Protein content of human SK-N-SH neuroblastoma cells infected with West Nile virus (rows 1–229 of 3206)

SK-N-SH human neuroblastoma cells were infected with West Nile virus strain IS98 at a multiplicity of infection of 1 and collected as whole-cell extracts 48 hours later. West Nile virus is a mosquito-borne flavivirus and a leading cause of viral encephalitis. Like other flaviviruses, it makes its proteins from one long polyprotein.

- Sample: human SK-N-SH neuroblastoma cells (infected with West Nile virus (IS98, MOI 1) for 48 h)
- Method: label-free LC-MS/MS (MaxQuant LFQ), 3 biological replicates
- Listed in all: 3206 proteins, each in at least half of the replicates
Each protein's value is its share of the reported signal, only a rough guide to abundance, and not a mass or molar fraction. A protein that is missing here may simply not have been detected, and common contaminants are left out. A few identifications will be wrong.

| rank | gene name | protein name | matched species | abundance (ppm) |
| --- | --- | --- | --- | --- |
| 1 | VIM | Vimentin | Homo sapiens | 60000 |
| 2 | P06935 | Genome polyprotein | West Nile virus | 23000 |
| 3 | LMNA | Prelamin-A/C | Homo sapiens | 15000 |
| 4 | H4C1 | Histone H4 | Homo sapiens | 15000 |
| 5 | ANXA2/ANXA2P2 | Annexin A2 | Homo sapiens | 13000 |
| 6 | HSPA8 | Heat shock cognate 71 kDa protein | Homo sapiens | 12000 |
| 7 | FLNA | Filamin-A | Homo sapiens | 11000 |
| 8 | MYH9 | Myosin-9 | Homo sapiens | 11000 |
| 9 | GAPDH | Glyceraldehyde-3-phosphate dehydrogenase | Homo sapiens | 11000 |
| 10 | HSP90AA1 | Heat shock protein HSP 90-alpha | Homo sapiens | 9800 |
| 11 | AHNAK | Neuroblast differentiation-associated protein AHNAK | Homo sapiens | 9200 |
| 12 | H3-3A | Histone H3.3 | Homo sapiens | 8700 |
| 13 | PKM | Pyruvate kinase PKM | Homo sapiens | 8500 |
| 14 | TUBB2B | Tubulin beta-2B chain | Homo sapiens | 7600 |
| 15 | ENO1 | Alpha-enolase | Homo sapiens | 7300 |
| 16 | HNRNPA2B1 | Heterogeneous nuclear ribonucleoproteins A2/B1 | Homo sapiens | 7100 |
| 17 | HSP90B1 | Endoplasmin | Homo sapiens | 6700 |
| 18 | EEF1A1/EEF1A1P5 | Elongation factor 1-alpha 1 | Homo sapiens | 6600 |
| 19 | HSPA5 | Endoplasmic reticulum chaperone BiP | Homo sapiens | 6500 |
| 20 | HSPD1 | 60 kDa heat shock protein, mitochondrial | Homo sapiens | 6400 |
| 21 | PLEC | Plectin | Homo sapiens | 6100 |
| 22 | TPM4 | Tropomyosin alpha-4 chain | Homo sapiens | 6000 |
| 23 | HSP90AB1 | Heat shock protein HSP 90-beta | Homo sapiens | 6000 |
| 24 | CFL1 | Cofilin-1 | Homo sapiens | 5700 |
| 25 | H2AX | Histone H2AX | Homo sapiens | 5600 |
| 26 | ACTN4 | Alpha-actinin-4 | Homo sapiens | 5600 |
| 27 | PPIA | Peptidyl-prolyl cis-trans isomerase A | Homo sapiens | 5100 |
| 28 | MDH2 | Malate dehydrogenase, mitochondrial | Homo sapiens | 4900 |
| 29 | NPM1 | Nucleophosmin | Homo sapiens | 4800 |
| 30 | CLTC | Clathrin heavy chain 1 | Homo sapiens | 4600 |
| 31 | FLNC | Filamin-C | Homo sapiens | 4600 |
| 32 | HNRNPU | Heterogeneous nuclear ribonucleoprotein U | Homo sapiens | 4600 |
| 33 | P4HB | Protein disulfide-isomerase | Homo sapiens | 4500 |
| 34 | LGALS1 | Galectin-1 | Homo sapiens | 4500 |
| 35 | TPI1 | Triosephosphate isomerase | Homo sapiens | 4200 |
| 36 | HNRNPK | Heterogeneous nuclear ribonucleoprotein K | Homo sapiens | 4200 |
| 37 | PDIA3 | Protein disulfide-isomerase A3 | Homo sapiens | 4000 |
| 38 | ATP5F1A | ATP synthase F(1) complex subunit alpha, mitochondrial | Homo sapiens | 3900 |
| 39 | EEF2 | Elongation factor 2 | Homo sapiens | 3900 |
| 40 | ATP5F1B | ATP synthase F(1) complex subunit beta, mitochondrial | Homo sapiens | 3900 |
| 41 | H1-2 | Histone H1.2 | Homo sapiens | 3700 |
| 42 | TUBB | Tubulin beta chain | Homo sapiens | 3600 |
| 43 | CALR | Calreticulin | Homo sapiens | 3600 |
| 44 | NCL | Nucleolin | Homo sapiens | 3500 |
| 45 | CALD1 | Caldesmon | Homo sapiens | 3500 |
| 46 | RPS27A/UBA52 | Ubiquitin-ribosomal protein eS31 fusion protein | Homo sapiens | 3400 |
| 47 | RPL4 | Large ribosomal subunit protein uL4 | Homo sapiens | 3200 |
| 48 | MAP1B | Microtubule-associated protein 1B | Homo sapiens | 3100 |
| 49 | TAGLN | Transgelin | Homo sapiens | 3000 |
| 50 | H2AC14/H2AC12/H2AJ/… | Histone H2A type 1-J | Homo sapiens | 3000 |
| 51 | PPIB | Peptidyl-prolyl cis-trans isomerase B | Homo sapiens | 2900 |
| 52 | ALDOA | Fructose-bisphosphate aldolase A | Homo sapiens | 2800 |
| 53 | PFN1 | Profilin-1 | Homo sapiens | 2700 |
| 54 | GANAB | Neutral alpha-glucosidase AB | Homo sapiens | 2700 |
| 55 | PRDX1 | Peroxiredoxin-1 | Homo sapiens | 2700 |
| 56 | FLNB | Filamin-B | Homo sapiens | 2600 |
| 57 | HSPA9 | Stress-70 protein, mitochondrial | Homo sapiens | 2600 |
| 58 | HNRNPH1 | Heterogeneous nuclear ribonucleoprotein H | Homo sapiens | 2600 |
| 59 | FASN | Fatty acid synthase | Homo sapiens | 2600 |
| 60 | HNRNPM | Heterogeneous nuclear ribonucleoprotein M | Homo sapiens | 2500 |
| 61 | TLN1 | Talin-1 | Homo sapiens | 2500 |
| 62 | HNRNPC | Heterogeneous nuclear ribonucleoproteins C1/C2 | Homo sapiens | 2500 |
| 63 | HSPB1 | Heat shock protein beta-1 | Homo sapiens | 2400 |
| 64 | TMSB4X | Thymosin beta-4 | Homo sapiens | 2400 |
| 65 | YBX1 | Y-box-binding protein 1 | Homo sapiens | 2300 |
| 66 | FSCN1 | Fascin | Homo sapiens | 2300 |
| 67 | PGK1 | Phosphoglycerate kinase 1 | Homo sapiens | 2300 |
| 68 | PDIA4 | Protein disulfide-isomerase A4 | Homo sapiens | 2300 |
| 69 | EIF4A1 | Eukaryotic initiation factor 4A-I | Homo sapiens | 2300 |
| 70 | RACK1 | Small ribosomal subunit protein RACK1 | Homo sapiens | 2200 |
| 71 | VCP | Transitional endoplasmic reticulum ATPase | Homo sapiens | 2200 |
| 72 | SERPINH1 | Serpin H1 | Homo sapiens | 2200 |
| 73 | HNRNPA3 | Heterogeneous nuclear ribonucleoprotein A3 | Homo sapiens | 2200 |
| 74 | YWHAE | 14-3-3 protein epsilon | Homo sapiens | 2200 |
| 75 | HNRNPL | Heterogeneous nuclear ribonucleoprotein L | Homo sapiens | 2200 |
| 76 | RPL6 | Large ribosomal subunit protein eL6 | Homo sapiens | 2100 |
| 77 | HMGB1/HMGB1P1 | High mobility group protein B1 | Homo sapiens | 2100 |
| 78 | HNRNPD | Heterogeneous nuclear ribonucleoprotein D0 | Homo sapiens | 2100 |
| 79 | RPS4X | Small ribosomal subunit protein eS4, X isoform | Homo sapiens | 2100 |
| 80 | LDHA | L-lactate dehydrogenase A chain | Homo sapiens | 2000 |
| 81 | RPS8 | Small ribosomal subunit protein eS8 | Homo sapiens | 2000 |
| 82 | SPTBN1 | Spectrin beta chain, non-erythrocytic 1 | Homo sapiens | 2000 |
| 83 | MATR3 | Matrin-3 | Homo sapiens | 2000 |
| 84 | RPS3A | Small ribosomal subunit protein eS1 | Homo sapiens | 2000 |
| 85 | YWHAZ | 14-3-3 protein zeta/delta | Homo sapiens | 2000 |
| 86 | RPL3 | Large ribosomal subunit protein uL3 | Homo sapiens | 2000 |
| 87 | HSPE1 | 10 kDa heat shock protein, mitochondrial | Homo sapiens | 2000 |
| 88 | H1-5 | Histone H1.5 | Homo sapiens | 2000 |
| 89 | RPLP2 | Large ribosomal subunit protein P2 | Homo sapiens | 2000 |
| 90 | NONO | Non-POU domain-containing octamer-binding protein | Homo sapiens | 1900 |
| 91 | PDIA6 | Protein disulfide-isomerase A6 | Homo sapiens | 1900 |
| 92 | TAGLN2 | Transgelin-2 | Homo sapiens | 1900 |
| 93 | TUFM | Elongation factor Tu, mitochondrial | Homo sapiens | 1900 |
| 94 | CCT2 | T-complex protein 1 subunit beta | Homo sapiens | 1900 |
| 95 | SLC25A6 | ADP/ATP translocase 3 | Homo sapiens | 1900 |
| 96 | TKT | Transketolase | Homo sapiens | 1800 |
| 97 | TGM2 | Protein-glutamine gamma-glutamyltransferase 2 | Homo sapiens | 1800 |
| 98 | RPSA | Small ribosomal subunit protein uS2 | Homo sapiens | 1800 |
| 99 | CALM1 | Calmodulin | Homo sapiens | 1800 |
| 100 | TRIM28 | Transcription intermediary factor 1-beta | Homo sapiens | 1800 |
| 101 | LRPPRC | Leucine-rich PPR motif-containing protein, mitochondrial | Homo sapiens | 1800 |
| 102 | VCL | Vinculin | Homo sapiens | 1800 |
| 103 | RPLP0 | Large ribosomal subunit protein uL10 | Homo sapiens | 1700 |
| 104 | ACTN1 | Alpha-actinin-1 | Homo sapiens | 1700 |
| 105 | CCT8 | T-complex protein 1 subunit theta | Homo sapiens | 1700 |
| 106 | ANXA5 | Annexin A5 | Homo sapiens | 1700 |
| 107 | LMNB1 | Lamin-B1 | Homo sapiens | 1700 |
| 108 | NT5E | 5'-nucleotidase | Homo sapiens | 1700 |
| 109 | UBA1 | Ubiquitin-like modifier-activating enzyme 1 | Homo sapiens | 1700 |
| 110 | MARCKS | Myristoylated alanine-rich C-kinase substrate | Homo sapiens | 1700 |
| 111 | PHB1 | Prohibitin 1 | Homo sapiens | 1700 |
| 112 | DHX9 | ATP-dependent RNA helicase A | Homo sapiens | 1700 |
| 113 | RPL7A | Large ribosomal subunit protein eL8 | Homo sapiens | 1700 |
| 114 | RPL13 | Large ribosomal subunit protein eL13 | Homo sapiens | 1600 |
| 115 | SFPQ | Splicing factor, proline- and glutamine-rich | Homo sapiens | 1500 |
| 116 | RPL5 | Large ribosomal subunit protein uL18 | Homo sapiens | 1500 |
| 117 | P05769 | Genome polyprotein | Murray valley encephalitis virus | 1500 |
| 118 | PTBP1 | Polypyrimidine tract-binding protein 1 | Homo sapiens | 1500 |
| 119 | VDAC1 | Non-selective voltage-gated ion channel VDAC1 | Homo sapiens | 1500 |
| 120 | LDHB | L-lactate dehydrogenase B chain | Homo sapiens | 1500 |
| 121 | PHB2 | Prohibitin-2 | Homo sapiens | 1400 |
| 122 | RAN | GTP-binding nuclear protein Ran | Homo sapiens | 1400 |
| 123 | MSN | Moesin | Homo sapiens | 1400 |
| 124 | CCT5 | T-complex protein 1 subunit epsilon | Homo sapiens | 1400 |
| 125 | DYNC1H1 | Cytoplasmic dynein 1 heavy chain 1 | Homo sapiens | 1400 |
| 126 | CCT3 | T-complex protein 1 subunit gamma | Homo sapiens | 1400 |
| 127 | RPL8 | Large ribosomal subunit protein uL2 | Homo sapiens | 1400 |
| 128 | NES | Nestin | Homo sapiens | 1400 |
| 129 | RBMX | RNA-binding motif protein, X chromosome | Homo sapiens | 1400 |
| 130 | TCP1 | T-complex protein 1 subunit alpha | Homo sapiens | 1400 |
| 131 | RPL7 | Large ribosomal subunit protein uL30 | Homo sapiens | 1400 |
| 132 | PRDX6 | Peroxiredoxin-6 | Homo sapiens | 1400 |
| 133 | ARHGDIA | Rho GDP-dissociation inhibitor 1 | Homo sapiens | 1400 |
| 134 | STMN1 | Stathmin | Homo sapiens | 1400 |
| 135 | DPYSL2 | Dihydropyrimidinase-related protein 2 | Homo sapiens | 1300 |
| 136 | PRDX2 | Peroxiredoxin-2 | Homo sapiens | 1300 |
| 137 | GSTP1 | Glutathione S-transferase P | Homo sapiens | 1300 |
| 138 | KPNB1 | Importin subunit beta-1 | Homo sapiens | 1300 |
| 139 | SYNCRIP | Heterogeneous nuclear ribonucleoprotein Q | Homo sapiens | 1300 |
| 140 | EIF5A/EIF5AL1 | Eukaryotic translation initiation factor 5A-1 | Homo sapiens | 1300 |
| 141 | PRKCSH | Glucosidase 2 subunit beta | Homo sapiens | 1300 |
| 142 | RPS3 | Small ribosomal subunit protein uS3 | Homo sapiens | 1300 |
| 143 | RPS2 | Small ribosomal subunit protein uS5 | Homo sapiens | 1300 |
| 144 | XRCC5 | X-ray repair cross-complementing protein 5 | Homo sapiens | 1300 |
| 145 | RPS9 | Small ribosomal subunit protein uS4 | Homo sapiens | 1300 |
| 146 | STIP1 | Stress-induced-phosphoprotein 1 | Homo sapiens | 1300 |
| 147 | CKAP4 | Cytoskeleton-associated protein 4 | Homo sapiens | 1200 |
| 148 | GOT2 | Aspartate aminotransferase, mitochondrial | Homo sapiens | 1200 |
| 149 | ILF3 | Interleukin enhancer-binding factor 3 | Homo sapiens | 1200 |
| 150 | PABPC1/PABPC3 | Polyadenylate-binding protein 1 | Homo sapiens | 1200 |
| 151 | DDX39B | Spliceosome RNA helicase DDX39B | Homo sapiens | 1200 |
| 152 | RPS11 | Small ribosomal subunit protein uS17 | Homo sapiens | 1200 |
| 153 | PTMA | Prothymosin alpha | Homo sapiens | 1200 |
| 154 | CALU | Calumenin | Homo sapiens | 1200 |
| 155 | RPL10/RPL10L | Large ribosomal subunit protein uL16 | Homo sapiens | 1200 |
| 156 | YWHAG | 14-3-3 protein gamma | Homo sapiens | 1200 |
| 157 | TUBB3 | Tubulin beta-3 chain | Homo sapiens | 1200 |
| 158 | RPL18 | Large ribosomal subunit protein eL18 | Homo sapiens | 1200 |
| 159 | RPS12 | Small ribosomal subunit protein eS12 | Homo sapiens | 1200 |
| 160 | EPRS1 | Bifunctional glutamate/proline--tRNA ligase | Homo sapiens | 1200 |
| 161 | GNB2 | Guanine nucleotide-binding protein G(I)/G(S)/G(T) subunit beta-2 | Homo sapiens | 1200 |
| 162 | EEF1G | Elongation factor 1-gamma | Homo sapiens | 1200 |
| 163 | SND1 | Staphylococcal nuclease domain-containing protein 1 | Homo sapiens | 1100 |
| 164 | PGAM1 | Phosphoglycerate mutase 1 | Homo sapiens | 1100 |
| 165 | PRPF19 | Pre-mRNA-processing factor 19 | Homo sapiens | 1100 |
| 166 | CCT4 | T-complex protein 1 subunit delta | Homo sapiens | 1100 |
| 167 | RPS18 | Small ribosomal subunit protein uS13 | Homo sapiens | 1100 |
| 168 | ANXA1 | Annexin A1 | Homo sapiens | 1100 |
| 169 | UCHL1 | Ubiquitin carboxyl-terminal hydrolase isozyme L1 | Homo sapiens | 1100 |
| 170 | ACLY | ATP-citrate synthase | Homo sapiens | 1100 |
| 171 | RPL17 | Large ribosomal subunit protein uL22 | Homo sapiens | 1100 |
| 172 | DBN1 | Drebrin | Homo sapiens | 1100 |
| 173 | WDR1 | WD repeat-containing protein 1 | Homo sapiens | 1100 |
| 174 | CSE1L | Exportin-2 | Homo sapiens | 1100 |
| 175 | ZYX | Zyxin | Homo sapiens | 1100 |
| 176 | ITGB1 | Integrin beta-1 | Homo sapiens | 1100 |
| 177 | RPS7 | Small ribosomal subunit protein eS7 | Homo sapiens | 1100 |
| 178 | IMMT | MICOS complex subunit MIC60 | Homo sapiens | 1100 |
| 179 | CCT6A | T-complex protein 1 subunit zeta | Homo sapiens | 1000 |
| 180 | GDI2 | Rab GDP dissociation inhibitor beta | Homo sapiens | 1000 |
| 181 | TXNDC5 | Thioredoxin domain-containing protein 5 | Homo sapiens | 1000 |
| 182 | TUBB4A | Tubulin beta-4A chain | Homo sapiens | 1000 |
| 183 | RPS13 | Small ribosomal subunit protein uS15 | Homo sapiens | 1000 |
| 184 | DDX5 | Probable ATP-dependent RNA helicase DDX5 | Homo sapiens | 1000 |
| 185 | S100A11 | Protein S100-A11 | Homo sapiens | 970 |
| 186 | ANXA6 | Annexin A6 | Homo sapiens | 960 |
| 187 | VDAC2 | Non-selective voltage-gated ion channel VDAC2 | Homo sapiens | 960 |
| 188 | HSPA4 | Heat shock 70 kDa protein 4 | Homo sapiens | 960 |
| 189 | SRSF1 | Serine/arginine-rich splicing factor 1 | Homo sapiens | 960 |
| 190 | HSPA6 | Heat shock 70 kDa protein 6 | Homo sapiens | 960 |
| 191 | RPL27 | Large ribosomal subunit protein eL27 | Homo sapiens | 950 |
| 192 | TMSB10 | Thymosin beta-10 | Homo sapiens | 950 |
| 193 | ARSB | Arylsulfatase B | Homo sapiens | 950 |
| 194 | S100A6 | Protein S100-A6 | Homo sapiens | 940 |
| 195 | CLIC1 | Chloride intracellular channel protein 1 | Homo sapiens | 940 |
| 196 | PARK7 | Parkinson disease protein 7 | Homo sapiens | 940 |
| 197 | GPI | Glucose-6-phosphate isomerase | Homo sapiens | 930 |
| 198 | C1QBP | Complement component 1 Q subcomponent-binding protein, mitochondrial | Homo sapiens | 930 |
| 199 | PRDX3 | Thioredoxin-dependent peroxide reductase, mitochondrial | Homo sapiens | 920 |
| 200 | PRKDC | DNA-dependent protein kinase catalytic subunit | Homo sapiens | 920 |
| 201 | RPN1 | Dolichyl-diphosphooligosaccharide--protein glycosyltransferase subunit 1 | Homo sapiens | 920 |
| 202 | RPL18A | Large ribosomal subunit protein eL20 | Homo sapiens | 910 |
| 203 | PCBP1 | Poly(rC)-binding protein 1 | Homo sapiens | 910 |
| 204 | HADHA | Trifunctional enzyme subunit alpha, mitochondrial | Homo sapiens | 910 |
| 205 | GNAI2 | Guanine nucleotide-binding protein G(i) subunit alpha-2 | Homo sapiens | 880 |
| 206 | FKBP4 | Peptidyl-prolyl cis-trans isomerase FKBP4 | Homo sapiens | 880 |
| 207 | RPL32 | Large ribosomal subunit protein eL32 | Homo sapiens | 870 |
| 208 | CKB | Creatine kinase B-type | Homo sapiens | 870 |
| 209 | HSD17B10 | 3-hydroxyacyl-CoA dehydrogenase type-2 | Homo sapiens | 870 |
| 210 | HNRNPUL2 | Heterogeneous nuclear ribonucleoprotein U-like protein 2 | Homo sapiens | 870 |
| 211 | RPL30 | Large ribosomal subunit protein eL30 | Homo sapiens | 870 |
| 212 | RPL15 | Large ribosomal subunit protein eL15 | Homo sapiens | 870 |
| 213 | CCT7 | T-complex protein 1 subunit eta | Homo sapiens | 860 |
| 214 | KHSRP | Far upstream element-binding protein 2 | Homo sapiens | 860 |
| 215 | RPL10A | Large ribosomal subunit protein uL1 | Homo sapiens | 860 |
| 216 | HYOU1 | Hypoxia up-regulated protein 1 | Homo sapiens | 860 |
| 217 | RPS19 | Small ribosomal subunit protein eS19 | Homo sapiens | 850 |
| 218 | ERH | Enhancer of rudimentary homolog | Homo sapiens | 850 |
| 219 | RPL13A | Large ribosomal subunit protein uL13 | Homo sapiens | 840 |
| 220 | SEPTIN2 | Septin-2 | Homo sapiens | 840 |
| 221 | IMPDH2 | Inosine-5'-monophosphate dehydrogenase 2 | Homo sapiens | 840 |
| 222 | SUPT16H | FACT complex subunit SPT16 | Homo sapiens | 830 |
| 223 | TUBB8 | Tubulin beta-8 chain | Homo sapiens | 820 |
| 224 | TPR | Nucleoprotein TPR | Homo sapiens | 820 |
| 225 | RUVBL2 | RuvB-like 2 | Homo sapiens | 820 |
| 226 | RPL28 | Large ribosomal subunit protein eL28 | Homo sapiens | 820 |
| 227 | HNRNPF | Heterogeneous nuclear ribonucleoprotein F | Homo sapiens | 820 |
| 228 | RPLP1 | Large ribosomal subunit protein P1 | Homo sapiens | 800 |
| 229 | XRCC6 | X-ray repair cross-complementing protein 6 | Homo sapiens | 800 |

The West Nile virus genome polyprotein is the second most intense entry after vimentin, which shows a high viral load. This single entry pools peptides from all of the processed viral proteins. The host proteins near the top are mostly cytoskeletal proteins, histones, heat shock proteins and glycolytic enzymes.